## Rattus norvegicus Bcas2 – Pre-mRNA-splicing factor SPF27 [B5DFM8]

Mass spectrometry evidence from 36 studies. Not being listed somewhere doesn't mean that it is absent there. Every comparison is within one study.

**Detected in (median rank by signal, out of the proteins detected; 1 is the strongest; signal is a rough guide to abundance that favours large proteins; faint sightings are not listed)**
heart primordium | #1200 of 7200 (1 study)
thymus | #1000 of 3800 (1 study)
primitive heart tube | #1600 of 7100 (1 study)
astrocytes | #1100 of 3700 (1 study)
cortical neurons | #1500 of 4700 (1 study)
testis | #1700 of 5600 (1 study)
atrial cardiomyocytes | #1600 of 4400 (1 study)
bone marrow mesenchymal stromal cells | #2100 of 7300 (1 study)
INS-1E cells | #2300 of 6300 (2 studies, 1200 to 3400)
R28 cells | #1900 of 4200 (1 study)
NR8383 cells | #2300 of 6000 (1 study)
ovary | #1600 of 2300 (1 study)
neurointermediate lobe of pituitary | #3000 of 7400 (2 studies, 2700 to 3300)
prostate | #2200 of 3900 (1 study)
kidney tubules | #2800 of 5900 (1 study)
lung | #3200 of 7600 (2 studies, 2800 to 3600)
cardiomyocytes | #2500 of 4700 (2 studies, 1900 to 3200)
cultured neuronal cells | #3000 of 6300 (1 study)
RCS cells | #2300 of 3400 (1 study)
kidney | #3400 of 7300 (3 studies, 2900 to 3400)
PC12 cells | #2400 of 3600 (1 study)
submandibular gland | #2700 of 4700 (1 study)
heart | #3400 of 6700 (1 study)
glomerulus | #3300 of 6200 (1 study)
INS-1 cells | #3000 of 5000 (1 study)
hippocampus | #3500 of 6400 (4 studies, 2900 to 4300)
spermatids | #3000 of 4200 (1 study)
right atrium | #3500 of 5700 (1 study)
frontal cortex | #3500 of 5800 (2 studies, 2700 to 4300)
cerebellum molecular layer | #3300 of 5100 (1 study)
left ventricle | #3600 of 5400 (1 study)

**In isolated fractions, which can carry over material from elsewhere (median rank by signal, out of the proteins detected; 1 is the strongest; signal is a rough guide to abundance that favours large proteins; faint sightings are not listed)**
INS-1E cells, nucleus | #1200 of 9300 (1 study)
INS-1E cells, membranes | #1800 of 9300 (1 study)

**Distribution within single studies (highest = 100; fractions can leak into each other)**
testis 100, kidney 43, lung 41, skeletal muscle 35
fractions of INS-1E cells: nucleus 100, membranes 43, whole 19, cytoplasm 4

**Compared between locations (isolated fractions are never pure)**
Rattus norvegicus INS-1E cells; cytoplasm vs total lysate: 5.1-fold lower (n=3)
Rattus norvegicus INS-1E cells; membrane fraction vs total lysate: 1.9-fold higher (n=3)
Rattus norvegicus INS-1E cells; nucleus vs total lysate: 5.1-fold higher (n=3)
Rattus norvegicus; testis vs kidney: 2.4-fold higher (n=4)